## Effect of 30 mM sodium fluoride on the proteome of a Pseudomonas putida KT2440 PP_3125 deletion strain (rows 1–118 of 236)

Cells lacking the transcriptional regulator PP_3125, which still have the CrcB fluoride channel, were grown with 30 mM sodium fluoride or without it and harvested at the start of exponential growth. The dose was chosen to double the lag phase. Fluoride inhibits enzymes such as enolase and pyrophosphatases, and sodium fluoride also adds sodium to the medium.

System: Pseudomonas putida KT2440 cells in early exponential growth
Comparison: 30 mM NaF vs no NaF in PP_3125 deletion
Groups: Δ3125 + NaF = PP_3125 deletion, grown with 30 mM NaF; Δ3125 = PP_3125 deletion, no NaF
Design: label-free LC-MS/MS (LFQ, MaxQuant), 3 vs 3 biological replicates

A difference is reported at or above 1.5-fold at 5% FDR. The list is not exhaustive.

Of 2532 proteins compared, 122 were higher and 114 lower in “Δ3125 + NaF” than in “Δ3125”.

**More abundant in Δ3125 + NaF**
{"gene name": "ilvA-I", "accession": "Q88HB4", "description": "L-threonine dehydratase", "fold change": "330x", "same direction in": "3/3", "q": "3e-05"}
{"gene name": "PP_5700", "accession": "A0A140FWQ2", "description": "Ribosomal subunit interface protein", "fold change": "190x", "same direction in": "3/3", "q": 0.003}
{"gene name": "PP_3544", "accession": "Q88H21", "description": "Transcriptional regulator, GntR family", "fold change": "32x", "same direction in": "3/3", "q": 0.0009}
{"gene name": "pcaF-I", "accession": "Q88N39", "description": "3-oxoadipyl-CoA thiolase", "fold change": "23x", "same direction in": "3/3", "q": 0.002}
{"gene name": "PP_1852", "accession": "Q88LS6", "description": "Putative enoyl-[acyl-carrier-protein] reductase (NADPH, B-specific)", "fold change": "18x", "same direction in": "3/3", "q": 0.03}
{"gene name": "moaB-II", "accession": "Q88E67", "description": "Molybdenum cofactor biosynthesis protein B", "fold change": "11x", "same direction in": "3/3", "q": 0.03}
{"gene name": "PP_2170", "accession": "Q88KW9", "description": "Chorismate mutase", "fold change": "11x", "same direction in": "3/3", "q": 0.03}
{"gene name": "asnB", "accession": "Q88M25", "description": "Asparagine synthetase", "fold change": "8.1x", "same direction in": "3/3", "q": 0.008}
{"gene name": "algD", "accession": "Q88NC4", "description": "GDP-mannose 6-dehydrogenase", "fold change": "7.2x", "same direction in": "3/3", "q": 0.03}
{"gene name": "PP_3639", "accession": "Q88GS9", "description": "Alkylhydroperoxidase AhpD domain protein", "fold change": "5.4x", "same direction in": "3/3", "q": 0.0009}
{"gene name": "htrG", "accession": "Q88GT6", "description": "Putative signal transduction protein", "fold change": "5.2x", "same direction in": "3/3", "q": 0.03}
{"gene name": "pcaI", "accession": "Q88FX5", "description": "3-oxoadipate CoA-transferase", "fold change": "5.1x", "same direction in": "3/3", "q": 0.01}
{"gene name": "bfr-II", "accession": "Q88NX1", "description": "Bacterioferritin", "fold change": "5x", "same direction in": "3/3", "q": 0.04}
{"gene name": "PP_3637", "accession": "Q88GT1", "description": "Putative Sulfonate ABC transporter, ATP-binding protein", "fold change": "4.7x", "same direction in": "3/3", "q": 0.03}
{"gene name": "PP_4316", "accession": "Q88EY4", "description": "D-isomer specific 2-hydroxyacid dehydrogenase family protein", "fold change": "4.4x", "same direction in": "3/3", "q": 0.03}
{"gene name": "PP_3148", "accession": "Q88I53", "description": "Putative Glutamine synthetase", "fold change": "4x", "same direction in": "3/3", "q": 0.03}
{"gene name": "PP_3535", "accession": "Q88H30", "description": "Glutathione hydrolase proenzyme", "fold change": "3.9x", "same direction in": "3/3", "q": 0.03}
{"gene name": "PP_2182", "accession": "Q88KV7", "description": "ProQ domain-containing protein", "fold change": "3.8x", "same direction in": "3/3", "q": 0.03}
{"gene name": "PP_4548", "accession": "Q88EB8", "description": "Putative Oxidoreductase", "fold change": "3.8x", "same direction in": "3/3", "q": 0.03}
{"gene name": "PP_3824", "accession": "Q88GA1", "description": "Lipoprotein", "fold change": "3.7x", "same direction in": "3/3", "q": 0.03}
{"gene name": "PP_1756", "accession": "Q88M19", "description": "DUF2059 domain-containing protein", "fold change": "3.7x", "same direction in": "3/3", "q": 0.04}
{"gene name": "PP_0173", "accession": "Q88RF7", "description": "Putative transcriptional factor-related protein", "fold change": "3.6x", "same direction in": "3/3", "q": 0.05}
{"gene name": "PP_3638", "accession": "Q88GT0", "description": "Putative Acyl-CoA dehydrogenase", "fold change": "3.5x", "same direction in": "3/3", "q": 0.01}
{"gene name": "PP_3927", "accession": "Q88FZ9", "description": "Methyltransferase type 12", "fold change": "3.4x", "same direction in": "3/3", "q": 0.04}
{"gene name": "PP_1842", "accession": "Q88LT5", "description": "Glutamine amidotransferase, class I", "fold change": "3.3x", "same direction in": "3/3", "q": 0.03}
{"gene name": "hom", "accession": "Q88MU8", "description": "Homoserine dehydrogenase", "fold change": "3.3x", "same direction in": "3/3", "q": 0.003}
{"gene name": "yfgD", "accession": "Q88MC8", "description": "Arsenate reductase", "fold change": "3.3x", "same direction in": "3/3", "q": 0.03}
{"gene name": "PP_3319", "accession": "Q88HN4", "description": "Sensory box protein/GGDEF domain protein", "fold change": "3.3x", "same direction in": "3/3", "q": 0.03}
{"gene name": "PP_0285", "accession": "Q88R49", "description": "Probable Fe(2+)-trafficking protein", "fold change": "3.2x", "same direction in": "3/3", "q": 0.04}
{"gene name": "PP_2447", "accession": "Q88K45", "description": "Peptidase C39 family protein", "fold change": "3.1x", "same direction in": "3/3", "q": 0.04}
{"gene name": "PP_1207", "accession": "Q88NK0", "description": "HIT domain-containing protein", "fold change": "3x", "same direction in": "3/3", "q": 0.03}
{"gene name": "pcaJ", "accession": "P0A101", "description": "3-oxoadipate CoA-transferase subunit B", "fold change": "2.9x", "same direction in": "3/3", "q": 0.04}
{"gene name": "PP_4139", "accession": "Q88FF7", "description": "Uncharacterized protein", "fold change": "2.9x", "same direction in": "3/3", "q": 0.04}
{"gene name": "rpoE", "accession": "Q88MZ1", "description": "RNA polymerase sigma factor", "fold change": "2.9x", "same direction in": "3/3", "q": 0.05}
{"gene name": "PP_3415", "accession": "Q88HE5", "description": "Transcriptional regulator, LacI family", "fold change": "2.8x", "same direction in": "3/3", "q": 0.04}
{"gene name": "PP_2652", "accession": "Q88JJ7", "description": "Putative Hydratase/decarboxylase", "fold change": "2.8x", "same direction in": "3/3", "q": 0.04}
{"gene name": "PP_4633", "accession": "Q88E35", "description": "DUF1244 domain-containing protein", "fold change": "2.7x", "same direction in": "3/3", "q": 0.05}
{"gene name": "PP_5620", "accession": "A0A140FWH2", "description": "MAE-28990/MAE-18760-like HEPN domain-containing protein", "fold change": "2.7x", "same direction in": "3/3", "q": 0.05}
{"gene name": "PP_3777", "accession": "Q88GE7", "description": "Methyltranfer_dom domain-containing protein", "fold change": "2.6x", "same direction in": "3/3", "q": 0.03}
{"gene name": "PP_5541", "accession": "A0A140FW95", "description": "Uncharacterized protein", "fold change": "2.6x", "same direction in": "3/3", "q": 0.04}
{"gene name": "fpr-I", "accession": "Q88MD5", "description": "Ferredoxin--NADP(+) reductase", "fold change": "2.5x", "same direction in": "3/3", "q": 0.03}
{"gene name": "fdhD", "accession": "Q88R77", "description": "Sulfur carrier protein FdhD", "fold change": "2.5x", "same direction in": "3/3", "q": 0.01}
{"gene name": "PP_2528", "accession": "Q88JW9", "description": "O-acetylhomoserine (Thiol)-lyase", "fold change": "2.5x", "same direction in": "3/3", "q": 0.01}
{"gene name": "pucL", "accession": "Q88F12", "description": "2-oxo-4-hydroxy-4-carboxy-5-ureidoimidazoline decarboxylase", "fold change": "2.4x", "same direction in": "3/3", "q": 0.04}
{"gene name": "PP_4906", "accession": "Q88DC1", "description": "HDOD domain-containing protein", "fold change": "2.4x", "same direction in": "3/3", "q": 0.05}
{"gene name": "sad-II", "accession": "Q88I50", "description": "NAD+-dependent succinate semialdehyde dehydrogenase", "fold change": "2.4x", "same direction in": "3/3", "q": 0.008}
{"gene name": "pxpA1", "accession": "Q88IS9", "description": "5-oxoprolinase subunit A 1", "fold change": "2.4x", "same direction in": "3/3", "q": 0.02}
{"gene name": "folM", "accession": "Q88E36", "description": "Dihydrofolate reductase / dihydromonapterin reductase", "fold change": "2.4x", "same direction in": "3/3", "q": 0.04}
{"gene name": "PP_3088", "accession": "Q88IB1", "description": "ImpA_N domain-containing protein", "fold change": "2.4x", "same direction in": "3/3", "q": 0.04}
{"gene name": "ghrB", "accession": "Q88NF1", "description": "2-ketoaldonate reductase / hydroxypyruvate/glyoxylate reductase", "fold change": "2.3x", "same direction in": "3/3", "q": 0.01}
{"gene name": "PP_3411", "accession": "Q88HE9", "description": "DUF1272 domain-containing protein", "fold change": "2.3x", "same direction in": "3/3", "q": 0.04}
{"gene name": "proC", "accession": "Q88GE6", "description": "Pyrroline-5-carboxylate reductase", "fold change": "2.3x", "same direction in": "3/3", "q": 0.01}
{"gene name": "PP_2053", "accession": "Q88L82", "description": "DUF3144 domain-containing protein", "fold change": "2.3x", "same direction in": "3/3", "q": 0.03}
{"gene name": "PP_3636", "accession": "Q88GT2", "description": "Putative Sulfonate ABC transporter, periplasmic sulfonate-binding protein", "fold change": "2.3x", "same direction in": "3/3", "q": 0.03}
{"gene name": "yajD", "accession": "Q88E82", "description": "Putative endonuclease", "fold change": "2.3x", "same direction in": "3/3", "q": 0.03}
{"gene name": "xenA", "accession": "Q88NF7", "description": "XenA", "fold change": "2.2x", "same direction in": "3/3", "q": 0.02}
{"gene name": "ampC", "accession": "Q88IX3", "description": "Beta-lactamase", "fold change": "2.2x", "same direction in": "3/3", "q": 0.03}
{"gene name": "metR-I", "accession": "Q88NZ0", "description": "HTH-type transcriptional regulator MetR", "fold change": "2.2x", "same direction in": "3/3", "q": 0.04}
{"gene name": "PP_3107", "accession": "Q88I92", "description": "DUF1795 domain-containing protein", "fold change": "2.2x", "same direction in": "3/3", "q": 0.04}

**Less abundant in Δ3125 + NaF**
{"symbol": "phhA", "accession": "Q88EH3", "name": "Phenylalanine-4-hydroxylase", "fold change": "14x", "same direction in": "3/3", "q": 0.02}
{"symbol": "endA", "accession": "Q88HI2", "name": "Endonuclease I", "fold change": "4.3x", "same direction in": "3/3", "q": 0.03}
{"symbol": "PP_4293", "accession": "Q88F07", "name": "Nucleoside-specific outer membrane channel protein Tsx", "fold change": "4.1x", "same direction in": "3/3", "q": 0.001}
{"symbol": "algL", "accession": "Q88ND1", "name": "Alginate lyase", "fold change": "3.7x", "same direction in": "2/2", "q": 0.04}
{"symbol": "PP_1691", "accession": "Q88M83", "name": "Glutamate synthase [NADPH] large chain", "fold change": "3.5x", "same direction in": "3/3", "q": 0.03}
{"symbol": "PP_2995", "accession": "Q88IK4", "name": "Putative DNA topology modulation kinase FlaR", "fold change": "3.3x", "same direction in": "3/3", "q": 0.02}
{"symbol": "PP_1627", "accession": "Q88ME6", "name": "Uncharacterized protein", "fold change": "3.2x", "same direction in": "2/2", "q": 0.03}
{"symbol": "mcpP", "accession": "Q88IY8", "name": "Methyl-accepting chemotaxis protein McpP", "fold change": "3.2x", "same direction in": "3/3", "q": 0.03}
{"symbol": "pvdI", "accession": "Q88F77", "name": "Non-ribosomal peptide synthetase (Subunit of ferribactin synthase)", "fold change": "3.2x", "same direction in": "3/3", "q": 0.02}
{"symbol": "PP_0496", "accession": "Q88QJ5", "name": "Sodium/alanine symporter", "fold change": "2.8x", "same direction in": "3/3", "q": 0.05}
{"symbol": "PP_1957", "accession": "Q88LH5", "name": "Oxidoreductase, Pdr/VanB family", "fold change": "2.8x", "same direction in": "3/3", "q": 0.03}
{"symbol": "betB", "accession": "Q88CW7", "name": "Betaine aldehyde dehydrogenase", "fold change": "2.8x", "same direction in": "3/3", "q": 0.01}
{"symbol": "PP_5042", "accession": "Q88CY7", "name": "Fe-S-oxidoreductase", "fold change": "2.7x", "same direction in": "3/3", "q": 0.02}
{"symbol": "PP_4849", "accession": "Q88DH6", "name": "Putative DnaK protein", "fold change": "2.6x", "same direction in": "3/3", "q": 0.01}
{"symbol": "flgE", "accession": "Q88ER5", "name": "Flagellar hook protein FlgE", "fold change": "2.5x", "same direction in": "3/3", "q": 0.04}
{"symbol": "fliC", "accession": "Q88ES5", "name": "Flagellin", "fold change": "2.5x", "same direction in": "3/3", "q": 0.01}
{"symbol": "yciH", "accession": "Q88QC8", "name": "Translation-related factor", "fold change": "2.5x", "same direction in": "3/3", "q": 0.05}
{"symbol": "PP_0350", "accession": "Q88QY4", "name": "Outer membrane ferrichrome-iron receptor", "fold change": "2.5x", "same direction in": "3/3", "q": 0.04}
{"symbol": "PP_0599", "accession": "Q88Q96", "name": "Paraquat-inducible protein B", "fold change": "2.4x", "same direction in": "3/3", "q": 0.04}
{"symbol": "PP_4872", "accession": "Q88DF3", "name": "UPF0313 protein PP_4872", "fold change": "2.4x", "same direction in": "3/3", "q": 0.01}
{"symbol": "ruvC", "accession": "Q88NJ2", "name": "Crossover junction endodeoxyribonuclease RuvC", "fold change": "2.3x", "same direction in": "3/3", "q": 0.04}
{"symbol": "PP_2420", "accession": "Q88K71", "name": "Outer membrane ferric siderophore receptor", "fold change": "2.3x", "same direction in": "3/3", "q": 0.02}
{"symbol": "truB", "accession": "A0A140FWQ8", "name": "tRNA pseudouridine synthase B", "fold change": "2.3x", "same direction in": "3/3", "q": 0.03}
{"symbol": "PP_4585", "accession": "Q88E81", "name": "RNA methyltransferase, TrmH family", "fold change": "2.3x", "same direction in": "3/3", "q": 0.04}
{"symbol": "betA", "accession": "Q88CW6", "name": "Oxygen-dependent choline dehydrogenase", "fold change": "2.3x", "same direction in": "3/3", "q": 0.02}
{"symbol": "PP_1153", "accession": "Q88NQ2", "name": "Putative lipoprotein", "fold change": "2.3x", "same direction in": "3/3", "q": 0.04}
{"symbol": "pvdJ", "accession": "Q88F78", "name": "Non-ribosomal peptide synthetase (Subunit of ferribactin synthase)", "fold change": "2.3x", "same direction in": "3/3", "q": 0.02}
{"symbol": "rimO", "accession": "Q88NL0", "name": "Ribosomal protein uS12 methylthiotransferase RimO", "fold change": "2.2x", "same direction in": "3/3", "q": 0.03}
{"symbol": "ybiT", "accession": "Q88IR3", "name": "Putative ATP-binding component of a transport system", "fold change": "2.2x", "same direction in": "3/3", "q": 0.03}
{"symbol": "fabF", "accession": "Q88LL4", "name": "3-oxoacyl-[acyl-carrier-protein] synthase 2", "fold change": "2.2x", "same direction in": "3/3", "q": 0.03}
{"symbol": "ibpA", "accession": "Q88LF1", "name": "Small heat shock protein IbpA", "fold change": "2.1x", "same direction in": "3/3", "q": 0.03}
{"symbol": "PP_1466", "accession": "Q88MV2", "name": "Long-chain acyl-CoA thioester hydrolase family protein", "fold change": "2.1x", "same direction in": "3/3", "q": 0.03}
{"symbol": "rlmN", "accession": "Q88PK0", "name": "Dual-specificity RNA methyltransferase RlmN", "fold change": "2.1x", "same direction in": "3/3", "q": 0.03}
{"symbol": "speC", "accession": "Q88PI6", "name": "Ornithine decarboxylase", "fold change": "2.1x", "same direction in": "3/3", "q": 0.01}
{"symbol": "speA", "accession": "Q88QC7", "name": "Biosynthetic arginine decarboxylase", "fold change": "2.1x", "same direction in": "3/3", "q": 0.03}
{"symbol": "typA", "accession": "Q88CY5", "name": "50S ribosomal subunit assembly factor BipA", "fold change": "2.1x", "same direction in": "3/3", "q": 0.03}
{"symbol": "aphA", "accession": "Q88C43", "name": "Acetylpolyamine aminohydrolase", "fold change": "2.1x", "same direction in": "3/3", "q": 0.01}
{"symbol": "hslV", "accession": "Q88D28", "name": "ATP-dependent protease subunit HslV", "fold change": "2.1x", "same direction in": "3/3", "q": 0.03}
{"symbol": "PP_4377", "accession": "Q88ES6", "name": "Putative Flagellin FlaG", "fold change": "2.1x", "same direction in": "3/3", "q": 0.05}
{"symbol": "PP_3133", "accession": "Q88I68", "name": "Putative Oxidoreductase", "fold change": "2.1x", "same direction in": "3/3", "q": 0.03}
{"symbol": "PP_0806", "accession": "Q88PP2", "name": "Putative Surface adhesion protein", "fold change": "2x", "same direction in": "3/3", "q": 0.04}
{"symbol": "PP_5495", "accession": "A0A140FW50", "name": "Uncharacterized protein", "fold change": "2x", "same direction in": "3/3", "q": 0.03}
{"symbol": "PP_1357", "accession": "Q88N59", "name": "DUF481 domain-containing protein", "fold change": "2x", "same direction in": "3/3", "q": 0.04}
{"symbol": "flgI", "accession": "Q88ES0", "name": "Flagellar P-ring protein", "fold change": "2x", "same direction in": "3/3", "q": 0.04}
{"symbol": "fabA", "accession": "Q88FC4", "name": "3-hydroxydecanoyl-[acyl-carrier-protein] dehydratase", "fold change": "2x", "same direction in": "3/3", "q": 0.03}
{"symbol": "PP_1113", "accession": "Q88NU1", "name": "Pyridoxal-phosphate dependent enzyme family protein", "fold change": "2x", "same direction in": "3/3", "q": 0.03}
{"symbol": "PP_1979", "accession": "Q88LF4", "name": "Putative Hydrolase", "fold change": "2x", "same direction in": "3/3", "q": 0.02}
{"symbol": "PP_3126", "accession": "Q88I75", "name": "Putative polysaccharide exported protein", "fold change": "2x", "same direction in": "3/3", "q": 0.04}
{"symbol": "xpt", "accession": "Q88CB6", "name": "Xanthine phosphoribosyltransferase", "fold change": "1.9x", "same direction in": "3/3", "q": 0.03}
{"symbol": "pydA", "accession": "Q88FQ0", "name": "Dihydrothymine dehydrogenase", "fold change": "1.9x", "same direction in": "3/3", "q": 0.04}
{"symbol": "dnaK", "accession": "Q88DU2", "name": "Chaperone protein DnaK", "fold change": "1.9x", "same direction in": "3/3", "q": 0.04}
{"symbol": "PP_1788", "accession": "Q88LY8", "name": "Uncharacterized protein", "fold change": "1.9x", "same direction in": "3/3", "q": 0.03}
{"symbol": "acsA1", "accession": "Q88EH6", "name": "Acetyl-coenzyme A synthetase 1", "fold change": "1.9x", "same direction in": "3/3", "q": 0.03}
{"symbol": "obg", "accession": "Q88Q08", "name": "GTPase Obg", "fold change": "1.9x", "same direction in": "3/3", "q": 0.04}
{"symbol": "fusA", "accession": "Q88QN8", "name": "Elongation factor G 1", "fold change": "1.9x", "same direction in": "3/3", "q": 0.03}
{"symbol": "amaA", "accession": "Q88CC4", "name": "L-pipecolate oxidase", "fold change": "1.9x", "same direction in": "3/3", "q": 0.03}
{"symbol": "pyrG", "accession": "Q88MG1", "name": "CTP synthase", "fold change": "1.9x", "same direction in": "3/3", "q": 0.03}
{"symbol": "PP_2006", "accession": "Q88LC9", "name": "Protein OrfX2/OrfX3/P47 domain-containing protein", "fold change": "1.9x", "same direction in": "3/3", "q": 0.03}
{"symbol": "fpvA", "accession": "Q88F81", "name": "Outer membrane ferripyoverdine receptor FpvA, TonB-dependent", "fold change": "1.9x", "same direction in": "3/3", "q": 0.04}

L-threonine dehydratase IlvA-I, PP_5700 and the GntR-family regulator PP_3544 rise most, along with 3-oxoadipate pathway enzymes (PcaF-I, PcaI) and the alginate enzyme AlgD. Falling proteins include pyoverdine synthetases PvdI and PvdJ, siderophore receptors, flagellar proteins FliC and FlgE, and the choline-to-glycine betaine enzymes BetA and BetB. The largest rises involve proteins near the detection limit in untreated cells.